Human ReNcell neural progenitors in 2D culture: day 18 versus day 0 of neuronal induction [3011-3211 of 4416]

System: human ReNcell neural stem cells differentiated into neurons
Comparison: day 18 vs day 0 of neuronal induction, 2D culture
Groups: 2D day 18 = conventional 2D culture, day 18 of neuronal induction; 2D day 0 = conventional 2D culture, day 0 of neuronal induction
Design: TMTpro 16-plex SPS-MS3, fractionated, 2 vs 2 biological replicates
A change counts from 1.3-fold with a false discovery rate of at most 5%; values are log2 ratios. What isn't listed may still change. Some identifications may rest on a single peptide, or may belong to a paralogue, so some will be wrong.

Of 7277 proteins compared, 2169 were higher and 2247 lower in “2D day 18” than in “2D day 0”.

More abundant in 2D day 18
gene_name,protein,log2_ratio,consistent_replicates
VPS26B,Vacuolar protein sorting-associated protein 26B,+0.7,2/2
SLC38A7,Sodium-coupled neutral amino acid transporter 7,+0.7,2/2
SCYL2,SCY1-like protein 2,+0.7,2/2
WIPF2,WAS/WASL-interacting protein family member 2,+0.7,2/2
CTIF,CBP80/20-dependent translation initiation factor,+0.7,2/2
MAPRE2,Microtubule-associated protein RP/EB family member 2,+0.7,2/2
CDK5,Cyclin-dependent kinase 5,+0.7,2/2
SUCLG1,"Succinate--CoA ligase [ADP/GDP-forming] subunit alpha, mitochondrial",+0.7,2/2
FPGT,Fucose-1-phosphate guanylyltransferase,+0.7,2/2
CAPS,Calcyphosin,+0.7,2/2
PCOLCE2,Procollagen C-endopeptidase enhancer 2,+0.7,2/2
PIGO,"GPI ethanolamine phosphate transferase 3, catalytic subunit",+0.7,2/2
ALS2,Alsin,+0.7,2/2
FEZ2,Fasciculation and elongation protein zeta-2,+0.7,2/2
GLOD4,Glyoxalase domain-containing protein 4,+0.7,2/2
THNSL1,Threonine synthase-like 1,+0.7,2/2
LGALS3,Galectin-3,+0.7,2/2
PGS1,"CDP-diacylglycerol--glycerol-3-phosphate 3-phosphatidyltransferase, mitochondrial",+0.7,2/2
GPD2,"Glycerol-3-phosphate dehydrogenase, mitochondrial",+0.7,2/2
SMUG1,Single-strand selective monofunctional uracil DNA glycosylase,+0.7,2/2
C1orf50,Uncharacterized protein C1orf50,+0.7,2/2
NAV1,Neuron navigator 1,+0.7,2/2
SCAP,Sterol regulatory element-binding protein cleavage-activating protein,+0.7,2/2
LCMT1,Leucine carboxyl methyltransferase 1,+0.7,2/2
NFKB2,Nuclear factor NF-kappa-B p100 subunit,+0.7,2/2
GLCCI1,Glucocorticoid-induced transcript 1 protein,+0.7,2/2
SNX30,Sorting nexin-30,+0.7,2/2
GHITM,Growth hormone-inducible transmembrane protein,+0.7,2/2
MPI,Mannose-6-phosphate isomerase,+0.7,2/2
UBXN6,UBX domain-containing protein 6,+0.7,2/2
TSPAN6,Tetraspanin-6,+0.7,2/2
DNPH1,5-hydroxymethyl-dUMP N-hydrolase,+0.7,2/2
FLOT1,Flotillin-1,+0.7,2/2
PLP1,Myelin proteolipid protein,+0.7,2/2
STAT2,Signal transducer and activator of transcription 2,+0.7,2/2
PSMB9,Proteasome subunit beta type-9,+0.7,2/2
MTMR3,"Phosphatidylinositol-3,5-bisphosphate 3-phosphatase MTMR3",+0.7,2/2
ARMC10,Armadillo repeat-containing protein 10,+0.7,2/2
DYNC1H1,Cytoplasmic dynein 1 heavy chain 1,+0.7,2/2
PIGS,GPI-anchor transamidase component PIGS,+0.7,2/2
TUFM,"Elongation factor Tu, mitochondrial",+0.7,2/2
PCYOX1L,Prenylcysteine oxidase 1-like,+0.7,2/2
PAK1,Serine/threonine-protein kinase PAK 1,+0.7,2/2
KIF1C,Kinesin-like protein KIF1C,+0.7,2/2
PRDX1,Peroxiredoxin-1,+0.7,2/2
PIK3C2B,Phosphatidylinositol 4-phosphate 3-kinase C2 domain-containing subunit beta,+0.7,2/2
PCLO,Protein piccolo,+0.7,2/2
PHKA1,"Phosphorylase b kinase regulatory subunit alpha, skeletal muscle isoform",+0.7,2/2
RPTOR,Regulatory-associated protein of mTOR,+0.7,2/2
RRAGB,Ras-related GTP-binding protein B,+0.7,2/2
KCTD18,BTB/POZ domain-containing protein KCTD18,+0.7,2/2
EZR,Ezrin,+0.7,2/2
DENND5B,DENN domain-containing protein 5B,+0.7,2/2
ZC3H12C,Probable ribonuclease ZC3H12C,+0.7,2/2
PCYT2,Ethanolamine-phosphate cytidylyltransferase,+0.7,2/2
BCAS3,BCAS3 microtubule associated cell migration factor,+0.7,2/2
ABHD16A,Phosphatidylserine lipase ABHD16A,+0.7,2/2
MDH2,"Malate dehydrogenase, mitochondrial",+0.7,2/2
ZFYVE27,Protrudin,+0.7,2/2
SLC25A24,Mitochondrial adenyl nucleotide antiporter SLC25A24,+0.7,2/2
LASP1,LIM and SH3 domain protein 1,+0.7,2/2
KLHL25,Kelch-like protein 25,+0.7,2/2
DCTN5,Dynactin subunit 5,+0.7,2/2
SPAG9,C-Jun-amino-terminal kinase-interacting protein 4,+0.7,2/2
LAMTOR1,Ragulator complex protein LAMTOR1,+0.7,2/2
MCFD2,Multiple coagulation factor deficiency protein 2,+0.7,2/2
IFT140,Intraflagellar transport protein 140 homolog,+0.7,2/2
ZNF385D,Zinc finger protein 385D,+0.7,2/2
ATAD1,Outer mitochondrial transmembrane helix translocase,+0.7,2/2
PLXNB2,Plexin-B2,+0.7,2/2
NECTIN2,Nectin-2,+0.7,2/2
RHEB,GTP-binding protein Rheb,+0.7,2/2
TSC2,Tuberin,+0.7,2/2
SLC35E2B,Solute carrier family 35 member E2B,+0.7,2/2
SH3BP5L,SH3 domain-binding protein 5-like,+0.7,2/2
NDRG4,Protein NDRG4,+0.7,2/2
WDR20,WD repeat-containing protein 20,+0.7,2/2
EFNB1,Ephrin-B1,+0.7,2/2
SH3PXD2B,SH3 and PX domain-containing protein 2B,+0.7,2/2
DYNC1I2,Cytoplasmic dynein 1 intermediate chain 2,+0.7,2/2
VPS35L,VPS35 endosomal protein-sorting factor-like,+0.7,2/2
DSTYK,Dual serine/threonine and tyrosine protein kinase,+0.7,2/2
ACOT9,"Acyl-coenzyme A thioesterase 9, mitochondrial",+0.7,2/2
DMXL2,DmX-like protein 2,+0.7,2/2
TBCB,Tubulin-folding cofactor B,+0.7,2/2
HLCS,Biotin--protein ligase,+0.7,2/2
FYTTD1,UAP56-interacting factor,+0.7,2/2
EMILIN1,EMILIN-1,+0.7,2/2
LZIC,Protein LZIC,+0.7,2/2
LARS2,"Leucine--tRNA ligase, mitochondrial",+0.7,2/2
OPA1,"Dynamin-like GTPase OPA1, mitochondrial",+0.7,2/2
FAM234A,Protein FAM234A,+0.7,2/2
PDE4B,"3',5'-cyclic-AMP phosphodiesterase 4B",+0.7,2/2
EHBP1,EH domain-binding protein 1,+0.7,2/2
AASS,"Alpha-aminoadipic semialdehyde synthase, mitochondrial",+0.6,2/2
CHMP2B,Charged multivesicular body protein 2b,+0.6,2/2
PRDX3,"Thioredoxin-dependent peroxide reductase, mitochondrial",+0.6,2/2
TMEM120B,Transmembrane protein 120B,+0.6,2/2
TMEM19,Transmembrane protein 19,+0.6,2/2
ATP6V1B2,"V-type proton ATPase subunit B, brain isoform",+0.6,2/2
SLC46A1,Proton-coupled folate transporter,+0.6,2/2

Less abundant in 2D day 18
gene,protein,log2_ratio,consistent_replicates
RPL12,Large ribosomal subunit protein uL11,-0.7,2/2
RTF1,RNA polymerase-associated protein RTF1 homolog,-0.7,2/2
NSUN2,RNA cytosine C(5)-methyltransferase NSUN2,-0.7,2/2
ZC3H4,Zinc finger CCCH domain-containing protein 4,-0.7,2/2
GPATCH8,G patch domain-containing protein 8,-0.7,2/2
GPALPP1,GPALPP motifs-containing protein 1,-0.7,2/2
SURF2,Surfeit locus protein 2,-0.7,2/2
TINF2,TERF1-interacting nuclear factor 2,-0.7,2/2
P4HA1,Prolyl 4-hydroxylase subunit alpha-1,-0.7,2/2
TIMM23,Mitochondrial import inner membrane translocase subunit Tim23,-0.7,2/2
MED17,Mediator of RNA polymerase II transcription subunit 17,-0.7,2/2
PHF23,PHD finger protein 23,-0.7,2/2
H2AC18,Histone H2A type 2-A,-0.7,2/2
CANT1,Soluble calcium-activated nucleotidase 1,-0.7,2/2
PTBP1,Polypyrimidine tract-binding protein 1,-0.7,2/2
MAD1L1,Mitotic spindle assembly checkpoint protein MAD1,-0.7,2/2
ZNF512B,Zinc finger protein 512B,-0.7,2/2
FZD3,Frizzled-3,-0.7,2/2
TRIM59,Tripartite motif-containing protein 59,-0.7,2/2
GPR108,Protein GPR108,-0.7,2/2
SLC25A10,Mitochondrial dicarboxylate carrier,-0.7,2/2
BAG6,Large proline-rich protein BAG6,-0.7,2/2
KGD4,Alpha-ketoglutarate dehydrogenase component 4,-0.7,2/2
CCDC82,Coiled-coil domain-containing protein 82,-0.7,2/2
ZNF574,Zinc finger protein 574,-0.7,2/2
RPS27,Small ribosomal subunit protein eS27,-0.7,2/2
ZGPAT,Zinc finger CCCH-type with G patch domain-containing protein,-0.7,2/2
RPL14,Large ribosomal subunit protein eL14,-0.7,2/2
PTCD3,Small ribosomal subunit protein mS39,-0.7,2/2
RPL13A,Large ribosomal subunit protein uL13,-0.7,2/2
WDR55,WD repeat-containing protein 55,-0.7,2/2
LUZP1,Leucine zipper protein 1,-0.7,2/2
SRP9,Signal recognition particle 9 kDa protein,-0.7,2/2
UBA2,SUMO-activating enzyme subunit 2,-0.7,2/2
TERF1,Telomeric repeat-binding factor 1,-0.7,2/2
NUMA1,Nuclear mitotic apparatus protein 1,-0.7,2/2
TASOR,Protein TASOR,-0.7,2/2
COPG1,Coatomer subunit gamma-1,-0.7,2/2
AURKAIP1,Small ribosomal subunit protein mS38,-0.7,2/2
HSP90AB1,Heat shock protein HSP 90-beta,-0.7,2/2
MGA,MAX gene-associated protein,-0.7,2/2
DMAP1,DNA methyltransferase 1-associated protein 1,-0.7,2/2
RIOK1,Serine/threonine-protein kinase RIO1,-0.7,2/2
ARHGEF1,Rho guanine nucleotide exchange factor 1,-0.7,2/2
USP10,Ubiquitin carboxyl-terminal hydrolase 10,-0.7,2/2
UBE2K,Ubiquitin-conjugating enzyme E2 K,-0.7,2/2
ABCC1,Multidrug resistance-associated protein 1,-0.7,2/2
AATF,Protein AATF,-0.7,2/2
NOP9,Nucleolar protein 9,-0.7,2/2
DUSP12,Dual specificity protein phosphatase 12,-0.7,2/2
CD320,CD320 antigen,-0.7,2/2
TCERG1,Transcription elongation regulator 1,-0.7,2/2
TADA3,Transcriptional adapter 3,-0.7,2/2
ARMC6,Armadillo repeat-containing protein 6,-0.7,2/2
MRPS14,Small ribosomal subunit protein uS14m,-0.7,2/2
KCTD20,BTB/POZ domain-containing protein KCTD20,-0.7,2/2
RPA3,Replication protein A 14 kDa subunit,-0.7,2/2
ZNF462,Zinc finger protein 462,-0.7,2/2
THRAP3,Thyroid hormone receptor-associated protein 3,-0.6,2/2
RPLP2,Large ribosomal subunit protein P2,-0.6,2/2
ELOA,Elongin-A,-0.6,2/2
REXO2,"Oligoribonuclease, mitochondrial",-0.6,2/2
ELP2,Elongator complex protein 2,-0.6,2/2
NELFCD,Negative elongation factor C/D,-0.6,2/2
ZFAND3,AN1-type zinc finger protein 3,-0.6,2/2
SCAF8,SR-related and CTD-associated factor 8,-0.6,2/2
NDUFA3,NADH dehydrogenase [ubiquinone] 1 alpha subcomplex subunit 3,-0.6,2/2
IGF2BP3,Insulin-like growth factor 2 mRNA-binding protein 3,-0.6,2/2
MIEF1,Mitochondrial ribosome and complex I assembly factor AltMIEF1,-0.6,2/2
RPL8,Large ribosomal subunit protein uL2,-0.6,2/2
ARID1A,AT-rich interactive domain-containing protein 1A,-0.6,2/2
GTF2H5,General transcription factor IIH subunit 5,-0.6,2/2
POLR2C,DNA-directed RNA polymerase II subunit RPB3,-0.6,2/2
ZNF638,Zinc finger protein 638,-0.6,2/2
XRCC5,X-ray repair cross-complementing protein 5,-0.6,2/2
VBP1,Prefoldin subunit 3,-0.6,2/2
RANGRF,Ran guanine nucleotide release factor,-0.6,2/2
SNRNP70,U1 small nuclear ribonucleoprotein 70 kDa,-0.6,2/2
SNRPB,Small nuclear ribonucleoprotein-associated proteins B and B',-0.6,2/2
SAE1,SUMO-activating enzyme subunit 1,-0.6,2/2
GLA,Alpha-galactosidase A,-0.6,2/2
ILF2,Interleukin enhancer-binding factor 2,-0.6,2/2
RPLP1,Large ribosomal subunit protein P1,-0.6,2/2
MBD3,Methyl-CpG-binding domain protein 3,-0.6,2/2
TTC27,Tetratricopeptide repeat protein 27,-0.6,2/2
EYA4,Protein phosphatase EYA4,-0.6,2/2
TGFBR1,TGF-beta receptor type-1,-0.6,2/2
PUF60,Poly(U)-binding-splicing factor PUF60,-0.6,2/2
ZNF318,Zinc finger protein 318,-0.6,2/2
HAUS8,HAUS augmin-like complex subunit 8,-0.6,2/2
GEMIN2,Gem-associated protein 2,-0.6,2/2
U2AF1,Splicing factor U2AF 35 kDa subunit,-0.6,2/2
GTF3C1,General transcription factor 3C polypeptide 1,-0.6,2/2
SGF29,SAGA-associated factor 29,-0.6,2/2
POGZ,Pogo transposable element with ZNF domain,-0.6,2/2
CHD7,Chromodomain-helicase-DNA-binding protein 7,-0.6,2/2
TERF2,Telomeric repeat-binding factor 2,-0.6,2/2
MED1,Mediator of RNA polymerase II transcription subunit 1,-0.6,2/2
SPIN1,Spindlin-1,-0.6,2/2
MORC2,ATPase MORC2,-0.6,2/2